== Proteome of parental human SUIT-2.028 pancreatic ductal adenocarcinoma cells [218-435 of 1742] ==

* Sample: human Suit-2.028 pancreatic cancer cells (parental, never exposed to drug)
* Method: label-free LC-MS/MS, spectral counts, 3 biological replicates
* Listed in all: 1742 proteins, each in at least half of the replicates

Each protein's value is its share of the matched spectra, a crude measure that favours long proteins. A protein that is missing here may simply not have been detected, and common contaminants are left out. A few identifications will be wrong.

{"gene": "PRDX6", "accession": "P30041", "protein": "Peroxiredoxin-6", "amount (%)": 0.1, "detected in": "3/3"}
{"gene": "IPO7", "accession": "O95373", "protein": "Importin-7", "amount (%)": 0.1, "detected in": "3/3"}
{"gene": "USP5", "accession": "P45974", "protein": "Ubiquitin carboxyl-terminal hydrolase 5", "amount (%)": 0.1, "detected in": "3/3"}
{"gene": "DHX15", "accession": "O43143", "protein": "ATP-dependent RNA helicase DHX15", "amount (%)": 0.098, "detected in": "3/3"}
{"gene": "CANX", "accession": "P27824", "protein": "Calnexin", "amount (%)": 0.098, "detected in": "3/3"}
{"gene": "H2BC12/H2BC12L/H2BC5/…", "accession": "O60814", "protein": "Histone H2B type 1-K", "amount (%)": 0.098, "detected in": "3/3"}
{"gene": "ASNS", "accession": "P08243", "protein": "Asparagine synthetase [glutamine-hydrolyzing]", "amount (%)": 0.098, "detected in": "3/3"}
{"gene": "DDX39B", "accession": "Q13838", "protein": "Spliceosome RNA helicase DDX39B", "amount (%)": 0.098, "detected in": "3/3"}
{"gene": "ALDH18A1", "accession": "P54886", "protein": "Delta-1-pyrroline-5-carboxylate synthase", "amount (%)": 0.098, "detected in": "3/3"}
{"gene": "PTBP1", "accession": "P26599", "protein": "Polypyrimidine tract-binding protein 1", "amount (%)": 0.098, "detected in": "3/3"}
{"gene": "FBL", "accession": "P22087", "protein": "rRNA 2'-O-methyltransferase fibrillarin", "amount (%)": 0.097, "detected in": "3/3"}
{"gene": "H2AC11/H2AC7/H2AC12/…", "accession": "P0C0S8", "protein": "Histone H2A type 1", "amount (%)": 0.097, "detected in": "3/3"}
{"gene": "FUBP1", "accession": "Q96AE4", "protein": "Far upstream element-binding protein 1", "amount (%)": 0.096, "detected in": "3/3"}
{"gene": "RPL9", "accession": "P32969", "protein": "Large ribosomal subunit protein uL6", "amount (%)": 0.096, "detected in": "3/3"}
{"gene": "RPL12", "accession": "P30050", "protein": "Large ribosomal subunit protein uL11", "amount (%)": 0.096, "detected in": "3/3"}
{"gene": "PPP2R1A", "accession": "P30153", "protein": "Serine/threonine-protein phosphatase 2A 65 kDa regulatory subunit A alpha isoform", "amount (%)": 0.095, "detected in": "3/3"}
{"gene": "TRAP1", "accession": "Q12931", "protein": "Heat shock protein 75 kDa, mitochondrial", "amount (%)": 0.095, "detected in": "3/3"}
{"gene": "UQCRC2", "accession": "P22695", "protein": "Cytochrome b-c1 complex subunit 2, mitochondrial", "amount (%)": 0.095, "detected in": "3/3"}
{"gene": "ALDOC", "accession": "P09972", "protein": "Fructose-bisphosphate aldolase C", "amount (%)": 0.095, "detected in": "3/3"}
{"gene": "PRDX3", "accession": "P30048", "protein": "Thioredoxin-dependent peroxide reductase, mitochondrial", "amount (%)": 0.095, "detected in": "3/3"}
{"gene": "PPP1CC", "accession": "P36873", "protein": "Serine/threonine-protein phosphatase PP1-gamma catalytic subunit", "amount (%)": 0.095, "detected in": "3/3"}
{"gene": "HMGB1", "accession": "P09429", "protein": "High mobility group protein B1", "amount (%)": 0.095, "detected in": "3/3"}
{"gene": "RPLP0", "accession": "P05388", "protein": "Large ribosomal subunit protein uL10", "amount (%)": 0.094, "detected in": "3/3"}
{"gene": "ASPH", "accession": "Q12797", "protein": "Aspartyl/asparaginyl beta-hydroxylase", "amount (%)": 0.094, "detected in": "3/3"}
{"gene": "ITGA6", "accession": "P23229", "protein": "Integrin alpha-6", "amount (%)": 0.094, "detected in": "3/3"}
{"gene": "MAP4", "accession": "P27816", "protein": "Microtubule-associated protein 4", "amount (%)": 0.093, "detected in": "3/3"}
{"gene": "NOP56", "accession": "O00567", "protein": "Nucleolar protein 56", "amount (%)": 0.093, "detected in": "3/3"}
{"gene": "WDR1", "accession": "O75083", "protein": "WD repeat-containing protein 1", "amount (%)": 0.093, "detected in": "3/3"}
{"gene": "SEPTIN9", "accession": "Q9UHD8", "protein": "Septin-9", "amount (%)": 0.093, "detected in": "3/3"}
{"gene": "PSMD11", "accession": "O00231", "protein": "26S proteasome non-ATPase regulatory subunit 11", "amount (%)": 0.093, "detected in": "3/3"}
{"gene": "GFPT1", "accession": "Q06210", "protein": "Glutamine--fructose-6-phosphate aminotransferase [isomerizing] 1", "amount (%)": 0.093, "detected in": "3/3"}
{"gene": "NOP58", "accession": "Q9Y2X3", "protein": "Nucleolar protein 58", "amount (%)": 0.092, "detected in": "3/3"}
{"gene": "HDGF", "accession": "P51858", "protein": "Hepatoma-derived growth factor", "amount (%)": 0.092, "detected in": "3/3"}
{"gene": "APEX1", "accession": "P27695", "protein": "DNA repair nuclease/redox regulator APEX1", "amount (%)": 0.092, "detected in": "3/3"}
{"gene": "PRMT1", "accession": "Q99873", "protein": "Protein arginine N-methyltransferase 1", "amount (%)": 0.092, "detected in": "3/3"}
{"gene": "SSB", "accession": "P05455", "protein": "Lupus La protein", "amount (%)": 0.091, "detected in": "3/3"}
{"gene": "TXNRD1", "accession": "Q16881", "protein": "Thioredoxin reductase 1, cytoplasmic", "amount (%)": 0.091, "detected in": "3/3"}
{"gene": "NNT", "accession": "Q13423", "protein": "NAD(P) transhydrogenase, mitochondrial", "amount (%)": 0.091, "detected in": "3/3"}
{"gene": "EML4", "accession": "Q9HC35", "protein": "Echinoderm microtubule-associated protein-like 4", "amount (%)": 0.091, "detected in": "3/3"}
{"gene": "PAK2", "accession": "Q13177", "protein": "Serine/threonine-protein kinase PAK 2", "amount (%)": 0.09, "detected in": "3/3"}
{"gene": "HSPA12A", "accession": "O43301", "protein": "Heat shock 70 kDa protein 12A", "amount (%)": 0.09, "detected in": "3/3"}
{"gene": "H1-5", "accession": "P16401", "protein": "Histone H1.5", "amount (%)": 0.089, "detected in": "3/3"}
{"gene": "ITGB1", "accession": "P05556", "protein": "Integrin beta-1", "amount (%)": 0.089, "detected in": "3/3"}
{"gene": "PCBP1", "accession": "Q15365", "protein": "Poly(rC)-binding protein 1", "amount (%)": 0.089, "detected in": "3/3"}
{"gene": "LRRC59", "accession": "Q96AG4", "protein": "Leucine-rich repeat-containing protein 59", "amount (%)": 0.088, "detected in": "3/3"}
{"gene": "VPS35", "accession": "Q96QK1", "protein": "Vacuolar protein sorting-associated protein 35", "amount (%)": 0.088, "detected in": "3/3"}
{"gene": "RPS8", "accession": "P62241", "protein": "Small ribosomal subunit protein eS8", "amount (%)": 0.088, "detected in": "3/3"}
{"gene": "RRBP1", "accession": "Q9P2E9", "protein": "Ribosome-binding protein 1", "amount (%)": 0.088, "detected in": "3/3"}
{"gene": "HDLBP", "accession": "Q00341", "protein": "Vigilin", "amount (%)": 0.088, "detected in": "3/3"}
{"gene": "ITGA2", "accession": "P17301", "protein": "Integrin alpha-2", "amount (%)": 0.088, "detected in": "3/3"}
{"gene": "RPSA", "accession": "P08865", "protein": "Small ribosomal subunit protein uS2", "amount (%)": 0.088, "detected in": "3/3"}
{"gene": "AIFM1", "accession": "O95831", "protein": "Apoptosis-inducing factor 1, mitochondrial", "amount (%)": 0.088, "detected in": "3/3"}
{"gene": "YARS1", "accession": "P54577", "protein": "Tyrosine--tRNA ligase, cytoplasmic", "amount (%)": 0.088, "detected in": "3/3"}
{"gene": "HNRNPA3", "accession": "P51991", "protein": "Heterogeneous nuclear ribonucleoprotein A3", "amount (%)": 0.087, "detected in": "3/3"}
{"gene": "MAPRE1", "accession": "Q15691", "protein": "Microtubule-associated protein RP/EB family member 1", "amount (%)": 0.087, "detected in": "3/3"}
{"gene": "EPRS1", "accession": "P07814", "protein": "Bifunctional glutamate/proline--tRNA ligase", "amount (%)": 0.087, "detected in": "3/3"}
{"gene": "UPF1", "accession": "Q92900", "protein": "Regulator of nonsense transcripts 1", "amount (%)": 0.087, "detected in": "3/3"}
{"gene": "AP2B1", "accession": "P63010", "protein": "AP-2 complex subunit beta", "amount (%)": 0.087, "detected in": "3/3"}
{"gene": "COPB2", "accession": "P35606", "protein": "Coatomer subunit beta'", "amount (%)": 0.086, "detected in": "3/3"}
{"gene": "MSN", "accession": "P26038", "protein": "Moesin", "amount (%)": 0.086, "detected in": "3/3"}
{"gene": "EIF5B", "accession": "O60841", "protein": "Eukaryotic translation initiation factor 5B", "amount (%)": 0.086, "detected in": "3/3"}
{"gene": "PSMC3", "accession": "P17980", "protein": "26S proteasome regulatory subunit 6A", "amount (%)": 0.086, "detected in": "3/3"}
{"gene": "HNRNPUL2", "accession": "Q1KMD3", "protein": "Heterogeneous nuclear ribonucleoprotein U-like protein 2", "amount (%)": 0.085, "detected in": "3/3"}
{"gene": "EIF6", "accession": "P56537", "protein": "Eukaryotic translation initiation factor 6", "amount (%)": 0.085, "detected in": "3/3"}
{"gene": "IGF2BP3", "accession": "O00425", "protein": "Insulin-like growth factor 2 mRNA-binding protein 3", "amount (%)": 0.084, "detected in": "3/3"}
{"gene": "MCM3", "accession": "P25205", "protein": "DNA replication licensing factor MCM3", "amount (%)": 0.084, "detected in": "3/3"}
{"gene": "TAF15", "accession": "Q92804", "protein": "TATA-binding protein-associated factor 2N", "amount (%)": 0.084, "detected in": "3/3"}
{"gene": "RNH1", "accession": "P13489", "protein": "Ribonuclease inhibitor", "amount (%)": 0.084, "detected in": "3/3"}
{"gene": "CAP1", "accession": "Q01518", "protein": "Adenylyl cyclase-associated protein 1", "amount (%)": 0.084, "detected in": "3/3"}
{"gene": "ETFA", "accession": "P13804", "protein": "Electron transfer flavoprotein subunit alpha, mitochondrial", "amount (%)": 0.084, "detected in": "3/3"}
{"gene": "YWHAB", "accession": "P31946", "protein": "14-3-3 protein beta/alpha", "amount (%)": 0.084, "detected in": "3/3"}
{"gene": "ANXA6", "accession": "P08133", "protein": "Annexin A6", "amount (%)": 0.083, "detected in": "3/3"}
{"gene": "ILF2", "accession": "Q12905", "protein": "Interleukin enhancer-binding factor 2", "amount (%)": 0.083, "detected in": "3/3"}
{"gene": "EPB41L2", "accession": "O43491", "protein": "Band 4.1-like protein 2", "amount (%)": 0.083, "detected in": "3/3"}
{"gene": "DBN1", "accession": "Q16643", "protein": "Drebrin", "amount (%)": 0.083, "detected in": "3/3"}
{"gene": "ITPRID2", "accession": "P28290", "protein": "Protein ITPRID2", "amount (%)": 0.082, "detected in": "3/3"}
{"gene": "NSUN2", "accession": "Q08J23", "protein": "RNA cytosine C(5)-methyltransferase NSUN2", "amount (%)": 0.082, "detected in": "3/3"}
{"gene": "PPA1", "accession": "Q15181", "protein": "Inorganic pyrophosphatase", "amount (%)": 0.082, "detected in": "3/3"}
{"gene": "PSMD3", "accession": "O43242", "protein": "26S proteasome non-ATPase regulatory subunit 3", "amount (%)": 0.082, "detected in": "3/3"}
{"gene": "PSAT1", "accession": "Q9Y617", "protein": "Phosphoserine aminotransferase", "amount (%)": 0.082, "detected in": "3/3"}
{"gene": "MOV10", "accession": "Q9HCE1", "protein": "Helicase MOV-10", "amount (%)": 0.082, "detected in": "3/3"}
{"gene": "DNM1L", "accession": "O00429", "protein": "Dynamin-1-like protein", "amount (%)": 0.081, "detected in": "3/3"}
{"gene": "SF3B2", "accession": "Q13435", "protein": "Splicing factor 3B subunit 2", "amount (%)": 0.081, "detected in": "3/3"}
{"gene": "MAP1B", "accession": "P46821", "protein": "Microtubule-associated protein 1B", "amount (%)": 0.081, "detected in": "3/3"}
{"gene": "PSMC6", "accession": "P62333", "protein": "26S proteasome regulatory subunit 10B", "amount (%)": 0.081, "detected in": "3/3"}
{"gene": "COPB1", "accession": "P53618", "protein": "Coatomer subunit beta", "amount (%)": 0.08, "detected in": "3/3"}
{"gene": "PGD", "accession": "P52209", "protein": "6-phosphogluconate dehydrogenase, decarboxylating", "amount (%)": 0.08, "detected in": "3/3"}
{"gene": "CTSD", "accession": "P07339", "protein": "Cathepsin D", "amount (%)": 0.08, "detected in": "3/3"}
{"gene": "PSMC1", "accession": "P62191", "protein": "26S proteasome regulatory subunit 4", "amount (%)": 0.08, "detected in": "3/3"}
{"gene": "UQCRC1", "accession": "P31930", "protein": "Cytochrome b-c1 complex subunit 1, mitochondrial", "amount (%)": 0.079, "detected in": "3/3"}
{"gene": "NAT10", "accession": "Q9H0A0", "protein": "RNA cytidine acetyltransferase", "amount (%)": 0.079, "detected in": "3/3"}
{"gene": "IARS1", "accession": "P41252", "protein": "Isoleucine--tRNA ligase, cytoplasmic", "amount (%)": 0.079, "detected in": "3/3"}
{"gene": "RALY", "accession": "Q9UKM9", "protein": "RNA-binding protein Raly", "amount (%)": 0.079, "detected in": "3/3"}
{"gene": "ACADVL", "accession": "P49748", "protein": "Very long-chain specific acyl-CoA dehydrogenase, mitochondrial", "amount (%)": 0.078, "detected in": "3/3"}
{"gene": "LYAR", "accession": "Q9NX58", "protein": "Cell growth-regulating nucleolar protein", "amount (%)": 0.078, "detected in": "3/3"}
{"gene": "ACTR1A", "accession": "P61163", "protein": "Alpha-centractin", "amount (%)": 0.078, "detected in": "3/3"}
{"gene": "SLK", "accession": "Q9H2G2", "protein": "STE20-like serine/threonine-protein kinase", "amount (%)": 0.078, "detected in": "3/3"}
{"gene": "CDC5L", "accession": "Q99459", "protein": "Cell division cycle 5-like protein", "amount (%)": 0.078, "detected in": "3/3"}
{"gene": "BTF3", "accession": "P20290", "protein": "Transcription factor BTF3", "amount (%)": 0.077, "detected in": "3/3"}
{"gene": "SRRM2", "accession": "Q9UQ35", "protein": "Serine/arginine repetitive matrix protein 2", "amount (%)": 0.077, "detected in": "3/3"}
{"gene": "FAM120A", "accession": "Q9NZB2", "protein": "Constitutive coactivator of PPAR-gamma-like protein 1", "amount (%)": 0.077, "detected in": "3/3"}
{"gene": "PCNA", "accession": "P12004", "protein": "Proliferating cell nuclear antigen", "amount (%)": 0.077, "detected in": "3/3"}
{"gene": "USO1", "accession": "O60763", "protein": "General vesicular transport factor p115", "amount (%)": 0.077, "detected in": "3/3"}
{"gene": "PHB1", "accession": "P35232", "protein": "Prohibitin 1", "amount (%)": 0.077, "detected in": "3/3"}
{"gene": "GOT2", "accession": "P00505", "protein": "Aspartate aminotransferase, mitochondrial", "amount (%)": 0.077, "detected in": "3/3"}
{"gene": "ANXA5", "accession": "P08758", "protein": "Annexin A5", "amount (%)": 0.076, "detected in": "3/3"}
{"gene": "DDX18", "accession": "Q9NVP1", "protein": "ATP-dependent RNA helicase DDX18", "amount (%)": 0.076, "detected in": "3/3"}
{"gene": "RPN1", "accession": "P04843", "protein": "Dolichyl-diphosphooligosaccharide--protein glycosyltransferase subunit 1", "amount (%)": 0.076, "detected in": "3/3"}
{"gene": "HSD17B10", "accession": "Q99714", "protein": "3-hydroxyacyl-CoA dehydrogenase type-2", "amount (%)": 0.075, "detected in": "3/3"}
{"gene": "EIF3E", "accession": "P60228", "protein": "Eukaryotic translation initiation factor 3 subunit E", "amount (%)": 0.075, "detected in": "3/3"}
{"gene": "STRAP", "accession": "Q9Y3F4", "protein": "Serine-threonine kinase receptor-associated protein", "amount (%)": 0.075, "detected in": "3/3"}
{"gene": "POLR1G", "accession": "O15446", "protein": "DNA-directed RNA polymerase I subunit RPA34", "amount (%)": 0.075, "detected in": "3/3"}
{"gene": "CAST", "accession": "P20810", "protein": "Calpastatin", "amount (%)": 0.075, "detected in": "3/3"}
{"gene": "SEPTIN7", "accession": "Q16181", "protein": "Septin-7", "amount (%)": 0.074, "detected in": "3/3"}
{"gene": "NAP1L1", "accession": "P55209", "protein": "Nucleosome assembly protein 1-like 1", "amount (%)": 0.074, "detected in": "3/3"}
{"gene": "ADAR", "accession": "P55265", "protein": "Double-stranded RNA-specific adenosine deaminase", "amount (%)": 0.074, "detected in": "3/3"}
{"gene": "MCM2", "accession": "P49736", "protein": "DNA replication licensing factor MCM2", "amount (%)": 0.073, "detected in": "3/3"}
{"gene": "LRRFIP1", "accession": "Q32MZ4", "protein": "Leucine-rich repeat flightless-interacting protein 1", "amount (%)": 0.073, "detected in": "3/3"}
{"gene": "NARS1", "accession": "O43776", "protein": "Asparagine--tRNA ligase, cytoplasmic", "amount (%)": 0.073, "detected in": "3/3"}
{"gene": "RPS6", "accession": "P62753", "protein": "Small ribosomal subunit protein eS6", "amount (%)": 0.073, "detected in": "3/3"}
{"gene": "EPHA2", "accession": "P29317", "protein": "Ephrin type-A receptor 2", "amount (%)": 0.073, "detected in": "3/3"}
{"gene": "AK2", "accession": "P54819", "protein": "Adenylate kinase 2, mitochondrial", "amount (%)": 0.073, "detected in": "3/3"}
{"gene": "ALDH3A2", "accession": "P51648", "protein": "Aldehyde dehydrogenase family 3 member A2", "amount (%)": 0.073, "detected in": "3/3"}
{"gene": "RPS3A", "accession": "P61247", "protein": "Small ribosomal subunit protein eS1", "amount (%)": 0.073, "detected in": "3/3"}
{"gene": "PABPC1", "accession": "P11940", "protein": "Polyadenylate-binding protein 1", "amount (%)": 0.072, "detected in": "3/3"}
{"gene": "CYB5B", "accession": "O43169", "protein": "Cytochrome b5 type B", "amount (%)": 0.072, "detected in": "3/3"}
{"gene": "PEBP1", "accession": "P30086", "protein": "Phosphatidylethanolamine-binding protein 1", "amount (%)": 0.072, "detected in": "3/3"}
{"gene": "GMPS", "accession": "P49915", "protein": "GMP synthase [glutamine-hydrolyzing]", "amount (%)": 0.072, "detected in": "3/3"}
{"gene": "MTAP", "accession": "Q13126", "protein": "S-methyl-5'-thioadenosine phosphorylase", "amount (%)": 0.072, "detected in": "3/3"}
{"gene": "NAMPT", "accession": "P43490", "protein": "Nicotinamide phosphoribosyltransferase", "amount (%)": 0.072, "detected in": "3/3"}
{"gene": "AIMP1", "accession": "Q12904", "protein": "Aminoacyl tRNA synthase complex-interacting multifunctional protein 1", "amount (%)": 0.071, "detected in": "3/3"}
{"gene": "EWSR1", "accession": "Q01844", "protein": "RNA-binding protein EWS", "amount (%)": 0.071, "detected in": "3/3"}
{"gene": "MDH1", "accession": "P40925", "protein": "Malate dehydrogenase, cytoplasmic", "amount (%)": 0.071, "detected in": "3/3"}
{"gene": "CRYZ", "accession": "Q08257", "protein": "Quinone oxidoreductase", "amount (%)": 0.071, "detected in": "3/3"}
{"gene": "PGM1", "accession": "P36871", "protein": "Phosphoglucomutase-1", "amount (%)": 0.071, "detected in": "3/3"}
{"gene": "XRCC5", "accession": "P13010", "protein": "X-ray repair cross-complementing protein 5", "amount (%)": 0.07, "detected in": "3/3"}
{"gene": "CKAP4", "accession": "Q07065", "protein": "Cytoskeleton-associated protein 4", "amount (%)": 0.07, "detected in": "3/3"}
{"gene": "UBAP2L", "accession": "Q14157", "protein": "Ubiquitin-associated protein 2-like", "amount (%)": 0.07, "detected in": "3/3"}
{"gene": "NES", "accession": "P48681", "protein": "Nestin", "amount (%)": 0.07, "detected in": "3/3"}
{"gene": "FH", "accession": "P07954", "protein": "Fumarate hydratase, mitochondrial", "amount (%)": 0.07, "detected in": "3/3"}
{"gene": "EIF3L", "accession": "Q9Y262", "protein": "Eukaryotic translation initiation factor 3 subunit L", "amount (%)": 0.07, "detected in": "3/3"}
{"gene": "ACSL3", "accession": "O95573", "protein": "Fatty acid CoA ligase Acsl3", "amount (%)": 0.07, "detected in": "3/3"}
{"gene": "GNAI2", "accession": "P04899", "protein": "Guanine nucleotide-binding protein G(i) subunit alpha-2", "amount (%)": 0.07, "detected in": "3/3"}
{"gene": "JUP", "accession": "P14923", "protein": "Junction plakoglobin", "amount (%)": 0.07, "detected in": "2/3"}
{"gene": "ARRB1", "accession": "P49407", "protein": "Beta-arrestin-1", "amount (%)": 0.07, "detected in": "3/3"}
{"gene": "PSIP1", "accession": "O75475", "protein": "PC4 and SFRS1-interacting protein", "amount (%)": 0.069, "detected in": "3/3"}
{"gene": "DDOST", "accession": "P39656", "protein": "Dolichyl-diphosphooligosaccharide--protein glycosyltransferase 48 kDa subunit", "amount (%)": 0.069, "detected in": "3/3"}
{"gene": "EIF3C", "accession": "Q99613", "protein": "Eukaryotic translation initiation factor 3 subunit C", "amount (%)": 0.068, "detected in": "3/3"}
{"gene": "COPA", "accession": "P53621", "protein": "Coatomer subunit alpha", "amount (%)": 0.068, "detected in": "3/3"}
{"gene": "KARS1", "accession": "Q15046", "protein": "Lysine--tRNA ligase", "amount (%)": 0.068, "detected in": "3/3"}
{"gene": "HNRNPC", "accession": "P07910", "protein": "Heterogeneous nuclear ribonucleoproteins C1/C2", "amount (%)": 0.068, "detected in": "3/3"}
{"gene": "OAT", "accession": "P04181", "protein": "Ornithine aminotransferase, mitochondrial", "amount (%)": 0.068, "detected in": "3/3"}
{"gene": "MTDH", "accession": "Q86UE4", "protein": "Protein LYRIC", "amount (%)": 0.068, "detected in": "3/3"}
{"gene": "PRKCSH", "accession": "P14314", "protein": "Glucosidase 2 subunit beta", "amount (%)": 0.068, "detected in": "3/3"}
{"gene": "DYNC1I2", "accession": "Q13409", "protein": "Cytoplasmic dynein 1 intermediate chain 2", "amount (%)": 0.068, "detected in": "3/3"}
{"gene": "PFAS", "accession": "O15067", "protein": "Phosphoribosylformylglycinamidine synthase", "amount (%)": 0.068, "detected in": "3/3"}
{"gene": "ERP29", "accession": "P30040", "protein": "Endoplasmic reticulum resident protein 29", "amount (%)": 0.068, "detected in": "3/3"}
{"gene": "SF3A3", "accession": "Q12874", "protein": "Splicing factor 3A subunit 3", "amount (%)": 0.067, "detected in": "3/3"}
{"gene": "KHDRBS1", "accession": "Q07666", "protein": "KH domain-containing, RNA-binding, signal transduction-associated protein 1", "amount (%)": 0.067, "detected in": "3/3"}
{"gene": "HSPA4L", "accession": "O95757", "protein": "Heat shock 70 kDa protein 4L", "amount (%)": 0.067, "detected in": "3/3"}
{"gene": "CD44", "accession": "P16070", "protein": "CD44 antigen", "amount (%)": 0.066, "detected in": "3/3"}
{"gene": "RUVBL2", "accession": "Q9Y230", "protein": "RuvB-like 2", "amount (%)": 0.066, "detected in": "3/3"}
{"gene": "PSMD12", "accession": "O00232", "protein": "26S proteasome non-ATPase regulatory subunit 12", "amount (%)": 0.066, "detected in": "3/3"}
{"gene": "NIFK", "accession": "Q9BYG3", "protein": "MKI67 FHA domain-interacting nucleolar phosphoprotein", "amount (%)": 0.066, "detected in": "3/3"}
{"gene": "RAB2A", "accession": "P61019", "protein": "Ras-related protein Rab-2A", "amount (%)": 0.066, "detected in": "3/3"}
{"gene": "ZC3HAV1", "accession": "Q7Z2W4", "protein": "Zinc finger CCCH-type antiviral protein 1", "amount (%)": 0.066, "detected in": "3/3"}
{"gene": "CYRIB", "accession": "Q9NUQ9", "protein": "CYFIP-related Rac1 interactor B", "amount (%)": 0.066, "detected in": "3/3"}
{"gene": "SAFB", "accession": "Q15424", "protein": "Scaffold attachment factor B1", "amount (%)": 0.066, "detected in": "3/3"}
{"gene": "SPAG9", "accession": "O60271", "protein": "C-Jun-amino-terminal kinase-interacting protein 4", "amount (%)": 0.066, "detected in": "3/3"}
{"gene": "DLD", "accession": "P09622", "protein": "Dihydrolipoyl dehydrogenase, mitochondrial", "amount (%)": 0.066, "detected in": "3/3"}
{"gene": "TXLNA", "accession": "P40222", "protein": "Alpha-taxilin", "amount (%)": 0.066, "detected in": "3/3"}
{"gene": "STOML2", "accession": "Q9UJZ1", "protein": "Stomatin-like protein 2, mitochondrial", "amount (%)": 0.066, "detected in": "3/3"}
{"gene": "HNRNPH3", "accession": "P31942", "protein": "Heterogeneous nuclear ribonucleoprotein H3", "amount (%)": 0.066, "detected in": "3/3"}
{"gene": "RPS5", "accession": "P46782", "protein": "Small ribosomal subunit protein uS7", "amount (%)": 0.065, "detected in": "3/3"}
{"gene": "HK1", "accession": "P19367", "protein": "Hexokinase-1", "amount (%)": 0.065, "detected in": "3/3"}
{"gene": "U2AF2", "accession": "P26368", "protein": "Splicing factor U2AF 65 kDa subunit", "amount (%)": 0.065, "detected in": "3/3"}
{"gene": "PSMC5", "accession": "P62195", "protein": "26S proteasome regulatory subunit 8", "amount (%)": 0.065, "detected in": "3/3"}
{"gene": "TOP1", "accession": "P11387", "protein": "DNA topoisomerase 1", "amount (%)": 0.064, "detected in": "3/3"}
{"gene": "MARS1", "accession": "P56192", "protein": "Methionine--tRNA ligase, cytoplasmic", "amount (%)": 0.064, "detected in": "3/3"}
{"gene": "HARS1", "accession": "P12081", "protein": "Histidine--tRNA ligase, cytoplasmic", "amount (%)": 0.064, "detected in": "3/3"}
{"gene": "CAVIN2", "accession": "O95810", "protein": "Caveolae-associated protein 2", "amount (%)": 0.064, "detected in": "3/3"}
{"gene": "CBX3", "accession": "Q13185", "protein": "Chromobox protein homolog 3", "amount (%)": 0.064, "detected in": "3/3"}
{"gene": "CLIC4", "accession": "Q9Y696", "protein": "Chloride intracellular channel protein 4", "amount (%)": 0.064, "detected in": "3/3"}
{"gene": "DDX6", "accession": "P26196", "protein": "Probable ATP-dependent RNA helicase DDX6", "amount (%)": 0.064, "detected in": "3/3"}
{"gene": "PSMA1", "accession": "P25786", "protein": "Proteasome subunit alpha type-1", "amount (%)": 0.063, "detected in": "3/3"}
{"gene": "SOD1", "accession": "P00441", "protein": "Superoxide dismutase [Cu-Zn]", "amount (%)": 0.063, "detected in": "3/3"}
{"gene": "ABCF1", "accession": "Q8NE71", "protein": "ATP-binding cassette sub-family F member 1", "amount (%)": 0.063, "detected in": "3/3"}
{"gene": "ANXA11", "accession": "P50995", "protein": "Annexin A11", "amount (%)": 0.062, "detected in": "3/3"}
{"gene": "RPL30", "accession": "P62888", "protein": "Large ribosomal subunit protein eL30", "amount (%)": 0.062, "detected in": "3/3"}
{"gene": "NCEH1", "accession": "Q6PIU2", "protein": "Neutral cholesterol ester hydrolase 1", "amount (%)": 0.062, "detected in": "3/3"}
{"gene": "TCEA1", "accession": "P23193", "protein": "Transcription elongation factor A protein 1", "amount (%)": 0.062, "detected in": "3/3"}
{"gene": "RPS21", "accession": "P63220", "protein": "Small ribosomal subunit protein eS21", "amount (%)": 0.062, "detected in": "3/3"}
{"gene": "RPL7A", "accession": "P62424", "protein": "Large ribosomal subunit protein eL8", "amount (%)": 0.062, "detected in": "3/3"}
{"gene": "CCAR2", "accession": "Q8N163", "protein": "Cell cycle and apoptosis regulator protein 2", "amount (%)": 0.062, "detected in": "3/3"}
{"gene": "LARS1", "accession": "Q9P2J5", "protein": "Leucine--tRNA ligase, cytoplasmic", "amount (%)": 0.061, "detected in": "3/3"}
{"gene": "RPL5", "accession": "P46777", "protein": "Large ribosomal subunit protein uL18", "amount (%)": 0.061, "detected in": "3/3"}
{"gene": "KPNA2", "accession": "P52292", "protein": "Importin subunit alpha-1", "amount (%)": 0.061, "detected in": "3/3"}
{"gene": "UBR4", "accession": "Q5T4S7", "protein": "E3 ubiquitin-protein ligase UBR4", "amount (%)": 0.061, "detected in": "3/3"}
{"gene": "SET", "accession": "Q01105", "protein": "Protein SET", "amount (%)": 0.061, "detected in": "3/3"}
{"gene": "LONP1", "accession": "P36776", "protein": "Lon protease homolog, mitochondrial", "amount (%)": 0.061, "detected in": "3/3"}
{"gene": "PHB2", "accession": "Q99623", "protein": "Prohibitin-2", "amount (%)": 0.061, "detected in": "3/3"}
{"gene": "CTPS1", "accession": "P17812", "protein": "CTP synthase 1", "amount (%)": 0.061, "detected in": "3/3"}
{"gene": "SUPT6H", "accession": "Q7KZ85", "protein": "Transcription elongation factor SPT6", "amount (%)": 0.061, "detected in": "3/3"}
{"gene": "CTTN", "accession": "Q14247", "protein": "Src substrate cortactin", "amount (%)": 0.061, "detected in": "3/3"}
{"gene": "NUP210", "accession": "Q8TEM1", "protein": "Nuclear pore membrane glycoprotein 210", "amount (%)": 0.061, "detected in": "3/3"}
{"gene": "LAP3", "accession": "P28838", "protein": "Cytosol aminopeptidase", "amount (%)": 0.061, "detected in": "3/3"}
{"gene": "FUBP3", "accession": "Q96I24", "protein": "Far upstream element-binding protein 3", "amount (%)": 0.061, "detected in": "3/3"}
{"gene": "ACTG1", "accession": "P63261", "protein": "Actin, cytoplasmic 2", "amount (%)": 0.061, "detected in": "3/3"}
{"gene": "DLAT", "accession": "P10515", "protein": "Dihydrolipoyllysine-residue acetyltransferase component of pyruvate dehydrogenase complex, mitochondrial", "amount (%)": 0.061, "detected in": "3/3"}
{"gene": "CAPG", "accession": "P40121", "protein": "Macrophage-capping protein", "amount (%)": 0.061, "detected in": "3/3"}
{"gene": "MACROH2A1", "accession": "O75367", "protein": "Core histone macro-H2A.1", "amount (%)": 0.059, "detected in": "3/3"}
{"gene": "LARP1", "accession": "Q6PKG0", "protein": "La-related protein 1", "amount (%)": 0.059, "detected in": "3/3"}
{"gene": "PON2", "accession": "Q15165", "protein": "Serum paraoxonase/arylesterase 2", "amount (%)": 0.059, "detected in": "3/3"}
{"gene": "ECHS1", "accession": "P30084", "protein": "Enoyl-CoA hydratase, mitochondrial", "amount (%)": 0.059, "detected in": "3/3"}
{"gene": "GEMIN5", "accession": "Q8TEQ6", "protein": "Gem-associated protein 5", "amount (%)": 0.059, "detected in": "3/3"}
{"gene": "SHMT2", "accession": "P34897", "protein": "Serine hydroxymethyltransferase, mitochondrial", "amount (%)": 0.059, "detected in": "3/3"}
{"gene": "SLC1A5", "accession": "Q15758", "protein": "Neutral amino acid transporter B(0)", "amount (%)": 0.059, "detected in": "3/3"}
{"gene": "OLA1", "accession": "Q9NTK5", "protein": "Obg-like ATPase 1", "amount (%)": 0.059, "detected in": "3/3"}